## NCU06307, Multisynthetase complex auxiliary component p43, Neurospora crassa [Q7SAC3]

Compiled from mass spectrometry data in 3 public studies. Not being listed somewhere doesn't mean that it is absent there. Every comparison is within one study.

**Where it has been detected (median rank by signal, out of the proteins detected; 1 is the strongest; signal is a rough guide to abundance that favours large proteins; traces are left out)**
- mycelium — no. 290 of 3600 (1 study)
- cultured cells — no. 330 of 3200 (2 studies, 230 to 440)
- conidia — no. 370 of 3600 (1 study)